SCO4311 Uncharacterized protein in Streptomyces coelicolor

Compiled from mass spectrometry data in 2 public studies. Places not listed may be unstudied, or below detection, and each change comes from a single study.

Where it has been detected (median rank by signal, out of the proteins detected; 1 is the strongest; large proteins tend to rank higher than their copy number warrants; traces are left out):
cultured cells: no. 850 of 1800 (1 study)

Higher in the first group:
Streptomyces coelicolor colonies grown on SFM agar | strain 2H1I vs wild type | quantified only in 2H1I (n=3)
Streptomyces coelicolor colonies grown on SFM agar | strain 9H1A vs wild type | quantified only in 9H1A (n=3)